**Cystatin-C (CST3) in Homo sapiens [P01034] (entries 1 to 274 of 824)**

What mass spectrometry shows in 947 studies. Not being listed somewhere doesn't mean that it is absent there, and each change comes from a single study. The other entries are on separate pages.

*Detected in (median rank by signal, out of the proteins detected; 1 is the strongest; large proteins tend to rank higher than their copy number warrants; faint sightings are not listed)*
  cerebrospinal fluid; rank 9 of 680 (34 studies, middle half 6 to 17)
  semen; rank 16 of 1300 (2 studies, 5 to 27)
  amniotic fluid; rank 24 of 1700 (2 studies, 19 to 28)
  aqueous humor; rank 18 of 700 (7 studies, 11 to 24)
  vitreous humor; rank 18 of 600 (4 studies, 5 to 36)
  seminal plasma; rank 17 of 460 (2 studies, 5 to 29)
  tear fluid; rank 51 of 2100 (8 studies, middle half 35 to 120)
  breast milk; rank 28 of 460 (1 study)
  3D intestinal model; rank 60 of 1100 (1 study)
  tear fluid and conjunctival cells; rank 61 of 1100 (1 study)
  saliva; rank 58 of 530 (16 studies, middle half 39 to 98)
  ileal organoid cells; rank 12 of 22 (1 study)
  uterine fluid; rank 130 of 2400 (1 study)
  colon goblet cells; rank 230 of 6800 (1 study)
  3D intestinal model (Homo sapiens with Entamoeba histolytica); rank 100 of 1200 (1 study)
  duodenal organoid cells; rank 15 of 23 (1 study)
  Purkinje cells; rank 190 of 3400 (1 study)
  bronchoalveolar lavage fluid; rank 140 of 1800 (5 studies, 66 to 2500)
  prostate cancer organoids; rank 300 of 7100 (1 study)
  aortic valve; rank 240 of 3800 (1 study)
  urine; rank 110 of 700 (16 studies, middle half 85 to 140)
  surgical drain fluid; rank 180 of 1700 (1 study)
  seminal vesicle; rank 190 of 1800 (1 study)
  motor cortex; rank 260 of 3000 (1 study)
  saliva (microbial community with Homo sapiens); rank 170 of 1200 (2 studies, 140 to 200)
  NP/inner annulus fibrosus; rank 150 of 990 (1 study)
  hippocampal graft (Homo sapiens with Mus musculus); rank 430 of 7600 (1 study)
  bronchoalveolar lavage fluid (Homo sapiens with Severe acute respiratory syndrome coronavirus 2); rank 140 of 720 (1 study)
  nucleus pulposus; rank 150 of 830 (1 study)
  drain fluid; rank 200 of 1500 (1 study)
  meninges; rank 280 of 2800 (2 studies, 140 to 410)
  synovial fluid; rank 120 of 490 (1 study)
  inner annulus fibrosus; rank 170 of 970 (1 study)
  stratum corneum; rank 340 of 3500 (1 study)
  ocular surface; rank 250 of 1600 (1 study)
  monocyte-derived dendritic cells; rank 290 of 2100 (1 study)
  follicular fluid; rank 200 of 980 (1 study)
  outer annulus fibrosus; rank 250 of 1500 (1 study)
  bile; rank 290 of 2000 (2 studies, 170 to 400)
  cerebrospinal fluid (Homo sapiens with Streptococcus pneumoniae); rank 98 of 160 (1 study)
  nasal secretions; rank 290 of 1400 (1 study)
  pancreatic islets; rank 510 of 4100 (4 studies, 34 to 2700)
  substantia nigra; rank 580 of 4800 (3 studies, 440 to 780)
  perirhinal cortex; rank 580 of 4900 (1 study)
  sputum; rank 260 of 960 (5 studies, 70 to 680)
  skeletal muscle interstitial fluid; rank 170 of 380 (1 study)
  melanoma tumor; rank 450 of 2700 (1 study)
  white matter; rank 460 of 2600 (5 studies, 200 to 2500)
  seroma fluid; rank 130 of 210 (1 study)
  lens; rank 270 of 880 (2 studies, 210 to 340)
  cerebral cortex; rank 710 of 5500 (5 studies, 460 to 1100)
  skin organoid epidermis; rank 830 of 7100 (1 study)
  glioblastoma; rank 660 of 4300 (4 studies, 220 to 4300)
  epidermis of skin equivalent; rank 610 of 3700 (1 study)
  blood serum; rank 200 of 400 (21 studies, middle half 170 to 230)
  entorhinal cortex; rank 710 of 4800 (1 study)
  trigeminal ganglion; rank 500 of 2300 (1 study)
  hippocampus; rank 670 of 4100 (4 studies, 520 to 930)
  frontal cortex; rank 640 of 3700 (5 studies, 340 to 1300)
  CA1 region of hippocampus; rank 770 of 5300 (1 study)
  EA.hy926 cells; rank 940 of 7900 (2 studies, 700 to 1200)
  LX-2 cells; rank 930 of 7300 (2 studies, 720 to 1100)
  buccal epithelial cells; rank 230 of 440 (1 study)
  amygdala; rank 450 of 1700 (1 study)
  blood plasma; rank 220 of 390 (39 studies, middle half 180 to 240)
  wound fluid; rank 310 of 750 (1 study)
  high-grade glioma; rank 690 of 3500 (2 studies, 560 to 810)
  microglia; rank 1000 of 7200 (1 study)
  sweat; rank 360 of 920 (2 studies, 350 to 370)
  exocrine pancreas; rank 910 of 5800 (2 studies, 880 to 940)
  femoral artery; rank 730 of 3600 (1 study)
  kidney tubulointerstitium; rank 1000 of 6800 (1 study)
  pancreatic neuroendocrine neoplasm; rank 1000 of 7000 (1 study)
  rectal cancer; rank 800 of 4000 (1 study)
  prefrontal cortex; rank 940 of 5100 (2 studies, 430 to 1400)
  carotid artery; rank 610 of 2200 (1 study)
  carotid atherosclerotic plaque; rank 880 of 4400 (1 study)
  sperm; rank 770 of 3300 (8 studies, middle half 600 to 970)
  patient-derived tumoroids; rank 1100 of 6600 (1 study)
  cerebellum; rank 840 of 3700 (5 studies, 670 to 1400)
  occipital cortex; rank 880 of 3800 (1 study)
  sonicate fluid; rank 640 of 1900 (2 studies, 480 to 810)
  kidney; rank 870 of 3400 (6 studies, 630 to 2600)
  thyroid; rank 660 of 1900 (3 studies, 460 to 800)
  sensorimotor cortex; rank 860 of 3200 (1 study)
  PEO1 cells; rank 1200 of 6300 (1 study)
  pancreatic ductal adenocarcinoma xenograft (Homo sapiens with Mus musculus); rank 800 of 2800 (1 study)
  thyroid gland; rank 970 of 4000 (3 studies, 450 to 1200)
  brainstem; rank 970 of 4000 (1 study)
  parietal cortex; rank 940 of 3700 (1 study)
  medulla oblongata; rank 830 of 2900 (1 study)
  dentate gyrus; rank 1100 of 4900 (1 study)
  pancreatic β-like cell spheroids; rank 760 of 2400 (1 study)
  craniopharyngioma; rank 940 of 3600 (1 study)
  ovarian tumor; rank 1400 of 7300 (3 studies, 1100 to 2300)
  mitral valve; rank 680 of 1900 (2 studies, 270 to 1100)
  temporal lobe; rank 980 of 3800 (1 study)
  iPSC-derived microglia; rank 1300 of 6700 (2 studies, 820 to 1800)
  skin tumor; rank 1300 of 6500 (1 study)
  lung; rank 1200 of 5800 (5 studies, 560 to 2400)
  gingival crevicular fluid; rank 490 of 880 (1 study)
  brain; rank 1100 of 4500 (4 studies, 350 to 1400)
  myocardium; rank 880 of 2800 (1 study)
  colon organoids; rank 1400 of 7500 (1 study)
  esophagus; rank 980 of 3400 (3 studies, 900 to 1600)
  chorionic villus; rank 440 of 680 (1 study)
  premotor cortex; rank 1000 of 3700 (1 study)
  heart; rank 1100 of 4200 (3 studies, 820 to 2000)
  colon cancer cells; rank 1300 of 6100 (1 study)
  middle temporal gyrus; rank 1000 of 3200 (1 study)
  liver metastasis; rank 1500 of 7000 (1 study)
  colorectal adenoma; rank 1300 of 5200 (2 studies, 1200 to 1400)
  AGS cells; rank 1300 of 5300 (3 studies, 1300 to 2600)
  head and neck squamous cell carcinoma tumor; rank 1700 of 9200 (1 study)
  skeletal muscle fibers; rank 750 of 1700 (2 studies, 730 to 770)
  prostate; rank 940 of 2500 (3 studies, 700 to 980)
  lymph node perfusate; rank 720 of 1500 (1 study)
  skull; rank 1200 of 4200 (2 studies, 730 to 1800)
  pancreas; rank 1200 of 3600 (6 studies, 430 to 2200)
  right atrial appendage; rank 1200 of 3900 (1 study)
  thoracic aorta; rank 1600 of 6800 (1 study)
  pheochromocytoma cells; rank 1200 of 3600 (1 study)
  pancreatic tumor; rank 1400 of 5100 (4 studies, 1100 to 2000)
  temporal cortex; rank 1400 of 4800 (2 studies, 1300 to 1500)
  honeycomb cyst airway; rank 1200 of 3500 (1 study)
  transplanted colon organoids; rank 1400 of 4700 (1 study)
  skin; rank 1200 of 3400 (7 studies, 86 to 2100)
  mammary xenograft tumor (Homo sapiens with Mus musculus); rank 1800 of 8100 (1 study)
  cerebellar cortex; rank 790 of 1500 (1 study)
  colon mucosa; rank 1200 of 3700 (4 studies, 860 to 1800)
  anterior lens capsule; rank 1500 of 5500 (1 study)
  teratoma; rank 1200 of 3400 (1 study)
  choroid plexus organoids; rank 1700 of 6300 (1 study)
  tumor interstitial fluid; rank 990 of 2200 (1 study)
  C3A cells; rank 1200 of 3400 (1 study)
  oral squamous cell carcinoma; rank 1400 of 4600 (1 study)
  jejunal mucosa; rank 1700 of 6400 (1 study)
  spleen; rank 1200 of 3200 (1 study)
  iPSC-derived midbrain dopaminergic neurons; rank 1800 of 6800 (2 studies, 1600 to 1900)
  lung adenocarcinoma cells; rank 1800 of 7100 (2 studies, 1800 to 1900)
  HepG2 cells; rank 1800 of 6400 (18 studies, middle half 890 to 2800)
  iPSC-derived retinal pigment epithelium; rank 1900 of 7600 (1 study)
  liver endothelial cells; rank 2000 of 8400 (1 study)
  ileum; rank 1300 of 3500 (1 study)
  lung tumor; rank 1900 of 6600 (3 studies, 1800 to 1900)
  telencephalic organoids; rank 1800 of 5900 (1 study)
  olfactory mucosa; rank 1300 of 3300 (1 study)
  SW480 cells; rank 2100 of 7900 (5 studies, 800 to 3900)
  TT cells; rank 2100 of 8100 (1 study)
  paraganglioma; rank 1400 of 3500 (1 study)
  differentiated neural progenitor cells; rank 1800 of 5900 (1 study)
  kidney endothelial cells; rank 2200 of 8500 (1 study)
  diffuse intrinsic pontine glioma cells; rank 1400 of 3800 (1 study)
  colon; rank 1600 of 4400 (7 studies, 470 to 2700)
  retinal pigment epithelium; rank 2000 of 7100 (1 study)
  subcutaneous adipose tissue; rank 1400 of 3600 (2 studies, 1100 to 1700)
  aortic smooth muscle cells; rank 1700 of 5300 (1 study)
  induced hepatocytes; rank 1800 of 5900 (1 study)
  SCaBER cells; rank 1800 of 5400 (1 study)
  dermal interstitial fluid; rank 880 of 1300 (1 study)
  blood outgrowth endothelial cells; rank 2200 of 8300 (1 study)
  intestine; rank 1200 of 2600 (1 study)
  OVCAR-3 cells; rank 2100 of 7300 (3 studies, 1200 to 4400)
  CuFi-5 cells; rank 1500 of 3700 (1 study)
  muscle-tendon tissue; rank 1400 of 3000 (1 study)
  olfactory bulb; rank 1400 of 3000 (2 studies, 1000 to 1800)
  lung endothelial cells; rank 2300 of 8500 (1 study)
  jejunal enteroids; rank 2100 of 6700 (1 study)
  iPSC-derived macrophages; rank 1800 of 5300 (3 studies, 1300 to 3100)
  adrenal gland; rank 2100 of 6900 (2 studies, 1700 to 2600)
  nasal mucosa; rank 1600 of 4000 (1 study)
  ovarian carcinoma; rank 1700 of 4400 (1 study)
  thrombus; rank 1200 of 2300 (1 study)
  colorectal tumor; rank 1800 of 5100 (4 studies, 720 to 1900)
  right atrium; rank 1900 of 5200 (2 studies)
  left atrium; rank 1900 of 5300 (1 study)
  RCC4 cells; rank 2100 of 6300 (1 study)
  OE19 cells; rank 1500 of 3200 (1 study)
  small airway; rank 1300 of 2600 (1 study)
  kidney tubules; rank 1800 of 5000 (1 study)
  visceral adipose tissue; rank 1000 of 1600 (1 study)
  pancreatic cancer cell lines; rank 1600 of 3500 (1 study)
  left atrial appendage; rank 1200 of 2200 (1 study)
  primary hepatocytes; rank 2000 of 5400 (2 studies, 1800 to 2200)
  ovary; rank 1600 of 3600 (2 studies, 860 to 2400)
  glioblastoma tumor; rank 1500 of 3100 (1 study)
  stem cell-derived islets; rank 1800 of 4700 (1 study)
  pancreatic stroma; rank 2000 of 5300 (1 study)
  OV231 cells; rank 2300 of 7200 (1 study)
  kidney cortex; rank 1800 of 4600 (2 studies, 1700 to 2000)
  cardiac endothelial cells; rank 2500 of 8400 (1 study)
  epidermis; rank 1200 of 1900 (1 study)
  heart left ventricle; rank 2000 of 5600 (2 studies, 1400 to 2700)
  THP-1 cells; rank 2100 of 6100 (9 studies, middle half 2100 to 2500)
  meningioma; rank 1300 of 2100 (1 study)
  VL-17A cells; rank 2100 of 6100 (1 study)
  intestinal organoid monolayers (Homo sapiens with microbial community); rank 2200 of 6300 (1 study)
  breast; rank 2100 of 5900 (3 studies, 1500 to 4000)
  brown adipocytes; rank 1500 of 3100 (1 study)
  ML-2 cells; rank 2100 of 5800 (1 study)
  granulosa cells; rank 1900 of 4600 (3 studies, 1800 to 2400)
  epithelium overlying fibroblastic foci; rank 1400 of 2500 (1 study)
  brain endothelial cells; rank 2600 of 8500 (1 study)
  endothelial colony forming cells; rank 2600 of 8300 (1 study)
  synovial membrane; rank 2400 of 7000 (1 study)
  monocyte-derived macrophages; rank 2100 of 5700 (7 studies, 170 to 3000)
  Merkel cell carcinoma xenograft tumor (Homo sapiens with Mus musculus); rank 2900 of 11000 (1 study)
  endometrium; rank 1800 of 4000 (1 study)
  aortic endothelial cells; rank 2700 of 8600 (1 study)
  cardiac fibroblasts; rank 1800 of 3900 (1 study)
  skin fibroblasts; rank 2200 of 5700 (3 studies, 2000 to 2500)
  exocrine pancreas parenchyma; rank 2200 of 5900 (1 study)
  PC-3 cells; rank 2500 of 7500 (5 studies, 1600 to 3500)
  HPAF-II cells; rank 1500 of 2700 (3 studies, 740 to 2400)
  articular chondrocytes; rank 2500 of 7200 (1 study)
  pelvis bone marrow; rank 2200 of 5500 (1 study)
  breast tumor; rank 1900 of 3900 (6 studies, 670 to 2300)
  blood; rank 1400 of 2200 (2 studies, 500 to 2300)
  left ventricle; rank 2100 of 5000 (3 studies, 1900 to 2200)
  mesenchymal stem cells; rank 2500 of 6800 (1 study)
  fibroblastic foci; rank 1600 of 2700 (1 study)
  pericytes; rank 2500 of 6500 (1 study)
  organotypic epidermis; rank 2500 of 6700 (1 study)
  intracellular in epithelial cells (Pseudomonas aeruginosa with Homo sapiens); rank 2000 of 4200 (1 study)
  skeletal muscle; rank 1700 of 2800 (8 studies, middle half 1500 to 2000)
  451Lu cells; rank 2000 of 4000 (1 study)
  pericytes (Homo sapiens with Severe acute respiratory syndrome coronavirus 2); rank 2500 of 6500 (1 study)
  pancreatic tumor epithelium; rank 1800 of 3200 (1 study)
  MCF-7 cells; rank 2500 of 6400 (17 studies, middle half 1700 to 2900)
  monocytes; rank 1900 of 3400 (2 studies, 1800 to 1900)
  jejunal enterocytes; rank 2500 of 6200 (1 study)
  MDA-MB-231 cells; rank 2200 of 4900 (19 studies, middle half 1400 to 3400)
  AML cells; rank 2600 of 6300 (2 studies, 1800 to 3300)
  macrophages; rank 1900 of 3600 (2 studies, 1900 to 2000)
  QBI-293 cells; rank 2700 of 7000 (1 study)
  LS1034 cells; rank 2900 of 7900 (1 study)
  BT-474 cells; rank 2900 of 8000 (2 studies, 2700 to 3100)
  pericytes (Homo sapiens with Human immunodeficiency virus 1 with Severe acute respiratory syndrome coronavirus 2); rank 2600 of 6500 (1 study)
  MKN45 cells; rank 1600 of 2400 (1 study)
  dorsolateral prefrontal cortex; rank 1800 of 2800 (1 study)
  keratinocytes; rank 2200 of 4300 (3 studies, 1900 to 2900)
  colorectal cancer organoids; rank 2600 of 6200 (3 studies, 1200 to 2700)
  U937 cells; rank 2300 of 4600 (4 studies, 2100 to 3800)
  NBL-S cells; rank 2100 of 3900 (1 study)
  peripheral blood mononuclear cells; rank 2700 of 6300 (2 studies, 1500 to 3900)
  DLD-1 cells; rank 2800 of 6600 (5 studies, 1900 to 4400)
  Huh7 cells (Homo sapiens with Severe acute respiratory syndrome coronavirus 2); rank 2200 of 4200 (1 study)
  LS174T cells; rank 2700 of 6000 (1 study)
  renal proximal tubular epithelial cells (Homo sapiens with BK polyomavirus); rank 2800 of 6400 (1 study)
  liver; rank 2600 of 5800 (6 studies, 680 to 4500)
  cholangiocytes; rank 3000 of 7500 (1 study)
  Hs 578T cells; rank 2600 of 5800 (1 study)
  myotubes; rank 1700 of 2500 (1 study)
  left ventricle myocardium; rank 1800 of 2800 (1 study)
  SCC-25 cells; rank 2000 of 3300 (1 study)
  melanoma; rank 3000 of 7300 (3 studies, 940 to 5100)
  NCI-H660 cells; rank 3400 of 9500 (1 study)
  colon submucosa/wall; rank 1900 of 3000 (1 study)
  fibroblasts; rank 2400 of 4700 (2 studies, 2100 to 2700)
  HUVEC; rank 3100 of 7500 (4 studies, 2700 to 4500)
  OVSAHO cells; rank 2500 of 5000 (1 study)
  coronary artery endothelial cells; rank 2000 of 3100 (1 study)
  AsPC-1 cells; rank 2900 of 6700 (1 study)
  podocytes; rank 1900 of 2900 (1 study)
  renal proximal tubular epithelial cells; rank 2800 of 6400 (1 study)
  pelvis; rank 2600 of 5400 (1 study)
  coronary artery smooth muscle cells; rank 2100 of 3400 (1 study)
  nasal epithelium ALI culture; rank 2400 of 4300 (1 study)
  hematopoietic stem cells; rank 2100 of 3500 (1 study)
  Flp-In 293 cells; rank 3200 of 7700 (1 study)
  N/TERT-1 keratinocytes; rank 3000 of 6900 (1 study)
  HEK293 Flp-In cells; rank 3300 of 8400 (1 study)
  blood neutrophils; rank 2200 of 3500 (4 studies, 1500 to 3200)
  IGROV1 cells; rank 2600 of 5200 (1 study)